Title: Rattus norvegicus Grm3, Metabotropic glutamate receptor 3

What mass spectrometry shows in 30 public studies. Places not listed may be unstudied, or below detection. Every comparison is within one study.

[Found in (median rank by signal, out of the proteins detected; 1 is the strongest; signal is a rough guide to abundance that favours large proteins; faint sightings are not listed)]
medial prefrontal cortex | no. 430 of 4500 (1 study)
frontal cortex | no. 710 of 5800 (2 studies, 590 to 840)
cerebral cortex | no. 710 of 3900 (1 study)
neocortex | no. 850 of 3300 (1 study)
nucleus accumbens | no. 1300 of 5900 (2 studies, 850 to 1700)
lateral septum | no. 1100 of 3800 (1 study)
medial amygdala | no. 1300 of 4500 (1 study)
hippocampus | no. 1300 of 4600 (8 studies, middle half 1200 to 1400)
cerebellum molecular layer | no. 1600 of 5100 (1 study)
brain | no. 1400 of 3200 (7 studies, 670 to 2000)
spinal cord | no. 2500 of 5700 (2 studies, 860 to 4200)
glomerulus | no. 2900 of 6200 (1 study)
cortical neurons | no. 2500 of 4700 (1 study)
cerebellar white matter | no. 2800 of 4900 (1 study)
neurointermediate lobe of pituitary | no. 4800 of 7000 (1 study)

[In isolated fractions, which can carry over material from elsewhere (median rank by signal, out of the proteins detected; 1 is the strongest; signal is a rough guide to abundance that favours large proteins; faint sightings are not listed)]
frontal cortex, synaptosomes | no. 380 of 6700 (1 study)
hippocampus, synaptoneurosomes | no. 380 of 3800 (1 study)
cortical neurons, cell surface | no. 240 of 830 (1 study)
striatum, membranes | no. 630 of 2400 (1 study)

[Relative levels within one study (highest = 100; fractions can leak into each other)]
brain 100

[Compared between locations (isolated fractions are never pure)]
liver vs brain, in Rattus norvegicus: quantified only in brain (n=8, technical repeats)